Title: Mus musculus Cadherin-20 (Cdh20)

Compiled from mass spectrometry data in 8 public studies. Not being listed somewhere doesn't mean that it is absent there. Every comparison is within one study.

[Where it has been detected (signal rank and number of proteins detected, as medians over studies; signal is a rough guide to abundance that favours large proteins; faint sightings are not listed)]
hippocampus | no. 4100 of 7700 (3 studies, 3900 to 4600)
striatum | no. 4300 of 7800 (1 study)
brain | no. 6900 of 9900 (1 study)

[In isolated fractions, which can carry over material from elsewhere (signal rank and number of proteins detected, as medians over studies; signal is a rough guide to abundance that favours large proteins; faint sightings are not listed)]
hippocampus, synaptosomes | no. 2300 of 8100 (1 study)

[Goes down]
medium conditioned for 24 h by gonadal white adipose tissue adipocytes from high-fat-diet-fed mice; medium from Atg7 knockout adipocytes vs medium from wild type adipocytes, both on high-fat diet: 2.1-fold (n=4)

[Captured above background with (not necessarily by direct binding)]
primary hippocampal neurons from wild-type neonatal mice cultured to DIV12, biotinylated by antibody-guided proximity labeling; anti-IgLON5 antibody-induced IgLON5 cluster proximity labeling vs control IgG labeling: quantified only in anti-IgLON5 (n=4)